Gm58354, Solute carrier family 35 member A4, Mus musculus [A0AAQ4VMW9]

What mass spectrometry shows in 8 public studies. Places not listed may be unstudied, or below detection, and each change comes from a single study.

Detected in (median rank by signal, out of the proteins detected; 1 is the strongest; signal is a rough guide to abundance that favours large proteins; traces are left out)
- kidney tubules: rank 530 of 6600 (1 study)
- pancreas: rank 2200 of 7900 (1 study)
- adipose tissue: rank 2200 of 6500 (1 study)
- Pfa1 cells: rank 2000 of 4100 (1 study)
- thymus: rank 3000 of 8000 (1 study)
- primary myoblasts: rank 2900 of 6000 (1 study)
- alveolar type 2 cells: rank 2600 of 3700 (1 study)
- blood myeloid cells: rank 3900 of 6000 (1 study)